## Uncharacterized protein YjcQ (yjcQ) in Bacillus subtilis [O31639]

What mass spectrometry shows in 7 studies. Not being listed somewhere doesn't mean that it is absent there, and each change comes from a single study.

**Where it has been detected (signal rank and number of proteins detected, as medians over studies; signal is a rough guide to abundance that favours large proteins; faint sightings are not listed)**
• cultured cells | no. 870 of 1600 (3 studies, 660 to 1000)
• spores and germinating cells | no. 920 of 1500 (1 study)
• pellicle biofilm | no. 1500 of 2500 (1 study)

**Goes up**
• 3% ethanol (60 min) vs untreated, in stressosome deletion strain — Bacillus subtilis PY79 cells with clean deletion of rsbRA-rsbS and all other stressosome components — quantified only in Deletion ethanol (n=3)
• transition phase vs late exponential phase, wild type — Bacillus subtilis 168 cells grown in LB — 5.6-fold (n=4)

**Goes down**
• 20 h vs 8 h of biofilm growth — pellicle biofilm of Bacillus subtilis NCIB 3610 — 1.9-fold (n=3)